== Proteins detected in sediment enriched for the freshwater cable bacterium Candidatus Electronema sp. GS ==

Cable bacteria are filamentous Desulfobulbaceae that couple sulfide oxidation in deeper sediment layers to oxygen or nitrate reduction at the surface by passing electrons along the filament. Freshwater sediment enriched in Candidatus Electronema sp. GS was lysed by bead beating. Aliquots of the lysate were treated with water or increasing concentrations of formic acid, which helps solubilise tough polymers and membrane proteins, before gel separation and mass spectrometry. Peptides were matched only against the draft Electronema genome, since no pure culture exists.

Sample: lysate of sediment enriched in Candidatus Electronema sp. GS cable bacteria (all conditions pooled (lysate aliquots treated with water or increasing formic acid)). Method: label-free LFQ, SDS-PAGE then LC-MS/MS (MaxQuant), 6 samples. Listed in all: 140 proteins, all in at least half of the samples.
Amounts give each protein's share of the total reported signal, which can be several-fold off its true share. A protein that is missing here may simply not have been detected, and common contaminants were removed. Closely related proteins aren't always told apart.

- G_02026 (Gram-negative porin)	8.3%
- G_01945 (chaperonin GroEL)	5.8%
- G_02337 (manganese-dependent inorganic pyrophosphatase)	5.5%
- G_00976 (hypothetical protein)	4.8%
- G_00591 (dissimilatory adenylylsulfate reductase alpha subunit precursor)	4%
- G_00590 (dissimilatory adenylylsulfate reductase beta subunit)	3.7%
- G_01583 (glutamine synthetase)	3.4%
- G_00173 (dissimilatory sulfite reductase beta subunit)	3.4%
- G_00967 (sulfate adenylyltransferase)	2.2%
- G_02307 (hypothetical protein)	2.1%
- G_02351 (hypothetical protein)	2%
- G_00625 (LSU ribosomal protein L14P)	1.9%
- G_00412 (Putative peptidoglycan binding domain protein)	1.7%
- G_00613 (translation elongation factor 1A (EF-1A/EF-Tu))	1.7%
- G_00957 (DSBA oxidoreductase)	1.5%
- G_00502 (ATP synthase F1 subcomplex alpha subunit)	1.3%
- G_00629 (SSU ribosomal protein S8P)	1.3%
- G_00627 (LSU ribosomal protein L5P)	1.2%
- G_01392 (hypothetical protein)	1.2%
- G_01342 (SSU ribosomal protein S6P)	1.2%
- G_02435 (General stress protein 16U)	1.1%
- G_02184 (acetyl-CoA synthetase)	1.1%
- G_00607 (LSU ribosomal protein L12P)	1.1%
- G_01345 (LSU ribosomal protein L9P)	1.1%
- G_00174 (dissimilatory sulfite reductase alpha subunit)	1.1%
- G_00859 (hypothetical protein)	0.99%
- G_00614 (SSU ribosomal protein S10P)	0.95%
- G_01410 (dihydrodipicolinate synthase)	0.92%
- G_01641 (tRNA 2-thiouridine synthesizing protein E)	0.9%
- G_00709 (LSU ribosomal protein L25P)	0.89%
- G_01492 (hypothetical protein)	0.88%
- G_00500 (ATP synthase F1 subcomplex beta subunit)	0.77%
- G_00611 (SSU ribosomal protein S7P)	0.77%
- G_02301 (D-3-phosphoglycerate dehydrogenase)	0.73%
- G_02052 (hypothetical protein)	0.72%
- G_00554 (methyl-accepting chemotaxis protein)	0.72%
- G_02417 (phosphoenolpyruvate synthase)	0.72%
- G_00620 (LSU ribosomal protein L22P)	0.71%
- G_01790 (putative protein, PEP-CTERM system associated)	0.71%
- G_00123 (cobalt/nickel transport protein)	0.69%
- G_02439 (single-strand binding protein)	0.69%
- G_02257 (SSU ribosomal protein S9P)	0.63%
- G_00731 (ketol-acid reductoisomerase)	0.61%
- G_01944 (chaperonin GroES)	0.59%
- G_02517 (pyruvate-ferredoxin/flavodoxin oxidoreductase)	0.59%
- G_01273 (hypothetical protein)	0.56%
- G_01133 (acetolactate synthase, small subunit)	0.52%
- G_00534 (Outer membrane protein transport protein (OMPP1/FadL/TodX))	0.48%
- G_00645 (translation elongation factor Ts (EF-Ts))	0.47%
- G_00689 (HesB/YadR/YfhF-family protein)	0.46%
- G_01527 (tRNA 2-thiouridine synthesizing protein A)	0.45%
- G_00145	0.45%
- G_01823 (hypothetical protein)	0.44%
- G_00583 (phosphoserine aminotransferase apoenzyme)	0.44%
- G_00617 (LSU ribosomal protein L23P)	0.43%
- G_02561 (DNA-binding protein HU-beta)	0.43%
- G_02586 (Cytochrome c-552 precursor)	0.42%
- G_00621 (SSU ribosomal protein S3P)	0.4%
- G_01623 (methyltetrahydrofolate--corrinoid iron-sulfur protein Co-methyltransferase)	0.4%
- G_00593 (putative adenylylsulfate reductase-associated electron transfer protein QmoB)	0.39%
- G_00151 (CO-methylating acetyl-CoA synthase corrinoid iron-sulfur protein large subunit precursor)	0.38%, seen in 5 of 6
- G_00592 (putative adenylylsulfate reductase-associated electron transfer protein QmoA)	0.38%
- G_00435 (integration host factor subunit alpha)	0.37%
- G_00460 (molecular chaperone DnaK)	0.36%, seen in 5 of 6
- G_02166 (adenosylhomocysteinase)	0.35%
- G_02250 (hypothetical protein)	0.35%
- G_00063 (DSBA oxidoreductase)	0.33%, seen in 5 of 6
- G_00022 (sulfide-quinone oxidoreductase)	0.32%, seen in 4 of 6
- G_00426 (hypothetical protein)	0.31%, seen in 5 of 6
- G_01810 (peptidoglycan-associated lipoprotein)	0.29%, seen in 4 of 6
- G_00127 (hypothetical protein)	0.29%
- G_00572 (hypothetical protein)	0.29%
- G_02473 (Putative redox-active protein (C_GCAxxG_C_C))	0.29%
- G_00515 (hypothetical protein)	0.29%, seen in 5 of 6
- G_00933 (Group 1 truncated hemoglobin GlbN)	0.27%
- G_00641 (DNA-directed RNA polymerase subunit alpha)	0.27%, seen in 5 of 6
- G_00930 (Formate-tetrahydrofolate ligase)	0.27%, seen in 5 of 6
- G_00186 (small subunit ribosomal protein S15)	0.27%, seen in 5 of 6
- G_01587 (hypothetical protein)	0.26%
- G_00968 (Tfp pilus assembly protein tip-associated adhesin PilY1-like protein)	0.25%
- G_02014 (peptidylprolyl isomerase)	0.25%, seen in 5 of 6
- G_00605 (LSU ribosomal protein L1P)	0.24%
- G_02256 (LSU ribosomal protein L13P)	0.24%, seen in 5 of 6
- G_00488 (hypothetical protein)	0.23%
- G_02587 (catalase)	0.21%, seen in 5 of 6
- G_00271 (hypothetical protein)	0.21%, seen in 5 of 6
- G_00616 (50S ribosomal protein L4P)	0.21%, seen in 4 of 6
- G_00632 (SSU ribosomal protein S5P)	0.2%
- G_01789 (hypothetical protein)	0.19%, seen in 4 of 6
- G_00243 (General stress protein 16U)	0.19%, seen in 3 of 6
- G_01150 (hypothetical protein)	0.18%, seen in 5 of 6
- G_02359 (glyceraldehyde-3-phosphate dehydrogenase (NAD+))	0.18%
- G_01138 (hypothetical protein)	0.18%, seen in 5 of 6
- G_01051 (integration host factor subunit beta)	0.17%
- G_02654 (hypothetical protein)	0.16%, seen in 5 of 6
- G_01617 (methionine adenosyltransferase)	0.16%, seen in 4 of 6
- G_00606 (LSU ribosomal protein L10P)	0.16%, seen in 3 of 6
- G_01196 (thiosulfate reductase / polysulfide reductase chain A)	0.15%
- G_02484 (peroxiredoxin (alkyl hydroperoxide reductase subunit C))	0.15%, seen in 4 of 6
- G_00536 (hypothetical protein)	0.15%, seen in 4 of 6
- G_01593 (recombination protein RecA)	0.14%
- G_00555 (purine-binding chemotaxis protein CheW)	0.14%, seen in 5 of 6
- G_01496 (nucleic acid binding OB-fold tRNA/helicase-type)	0.14%, seen in 5 of 6
- G_00016 (ATP-dependent Clp protease ATP-binding subunit ClpB)	0.12%, seen in 4 of 6
- G_01134 (acetolactate synthase, large subunit)	0.12%, seen in 5 of 6
- G_01081 (Chromosome partition protein Smc)	0.12%, seen in 4 of 6
- G_01939 (Lysophospholipase L1)	0.12%, seen in 3 of 6
- G_01424 (Opacity protein)	0.12%, seen in 4 of 6
- G_01979 (hydroxylamine reductase)	0.11%, seen in 3 of 6
- G_02283 (glyceraldehyde 3-phosphate dehydrogenase)	0.11%, seen in 4 of 6
- G_00608 (DNA-directed RNA polymerase subunit beta)	0.11%, seen in 3 of 6
- G_00501 (ATP synthase F1 subcomplex gamma subunit)	0.11%, seen in 4 of 6
- G_00424 (amino acid/amide ABC transporter substrate-binding protein, HAAT family)	0.11%, seen in 3 of 6
- G_00503 (ATP synthase F1 subcomplex delta subunit)	0.11%, seen in 5 of 6
- G_01921 (Rhodanese-like domain-containing protein)	0.1%
- G_00764 (acetyl-CoA carboxylase, biotin carboxylase subunit)	0.1%, seen in 5 of 6
- G_02590 (hypothetical protein)	0.1%, seen in 3 of 6
- G_00222 (cold-shock DNA-binding protein family protein)	0.099%, seen in 4 of 6
- G_00697 (porphobilinogen synthase)	0.09%
- G_00343 (alpha-2-macroglobulin domain-containing protein)	0.088%, seen in 3 of 6
- G_00784 (LSU ribosomal protein L19P)	0.085%, seen in 4 of 6
- G_00316 (Enoyl-[acyl-carrier-protein] reductase)	0.082%, seen in 4 of 6
- G_00942 (nitrogen regulatory protein P-II family protein)	0.079%, seen in 4 of 6
- G_01736 (GMP synthase (glutamine-hydrolyzing))	0.076%, seen in 3 of 6
- G_00745 (phosphoribosylaminoimidazolecarboxamide formyltransferase)	0.075%, seen in 4 of 6
- G_00499 (ATP synthase F1 subcomplex epsilon subunit)	0.073%, seen in 3 of 6
- G_02374 (succinate dehydrogenase subunit A)	0.072%, seen in 4 of 6
- G_01691 (argininosuccinate synthase)	0.06%, seen in 3 of 6
- G_00795 (amino acid/amide ABC transporter substrate-binding protein, HAAT family)	0.059%, seen in 3 of 6
- G_02469 (putative outer membrane protein)	0.058%, seen in 4 of 6
- G_00923 (carbonic anhydrase)	0.055%, seen in 3 of 6
- G_01983 (HAAT family amino acid/amide ABC transporter substrate-binding protein)	0.055%, seen in 3 of 6
- G_00188 (polyribonucleotide nucleotidyltransferase)	0.053%, seen in 3 of 6
- G_00535 (hypothetical protein)	0.052%, seen in 3 of 6
- G_01745 (hypothetical protein)	0.051%, seen in 3 of 6
- G_01771 (glycine hydroxymethyltransferase)	0.049%, seen in 3 of 6
- G_01239 (OmpA/MotB domain-containing protein)	0.049%, seen in 3 of 6
- G_01022 (hypothetical protein)	0.042%, seen in 3 of 6
- G_02095 (hypothetical protein)	0.041%, seen in 3 of 6
- G_00244 (General stress protein 16U)	0.024%, seen in 3 of 6

Enzymes of dissimilatory sulfate reduction rank near the top: adenylylsulfate reductase subunits AprA and AprB, sulfate adenylyltransferase and dissimilatory sulfite reductase DsrA and DsrB. This fits the idea that cable bacteria oxidise sulfide by running that pathway in reverse. Values are each protein's share of the total intensity, not absolute amounts, and the six aliquots all come from a single lysate rather than independent samples. The sample is a mixed sediment community searched against a single genome, so conserved proteins such as ribosomal proteins, chaperonins and ATP synthase may partly come from other bacteria, and many abundant entries are hypothetical proteins.